## NAD-binding protein (PLEOSDRAFT_1093936) in Pleurotus ostreatus [A0A067NMF5]

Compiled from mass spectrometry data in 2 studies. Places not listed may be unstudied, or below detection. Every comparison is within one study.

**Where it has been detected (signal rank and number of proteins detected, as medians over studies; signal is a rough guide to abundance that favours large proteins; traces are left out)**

* cultured cells  no. 820 of 3900 (1 study)

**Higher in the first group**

* xylose only vs glucose only as carbon source [Pleurotus ostreatus mycelium grown in submerged culture]: 3.9-fold (n=2)
* 70% glucose/30% xylose vs glucose only as carbon source [Pleurotus ostreatus mycelium grown in submerged culture]: 2.5-fold (n=2)
* 30% glucose/70% xylose vs glucose only as carbon source [Pleurotus ostreatus mycelium grown in submerged culture]: 3.8-fold (n=2)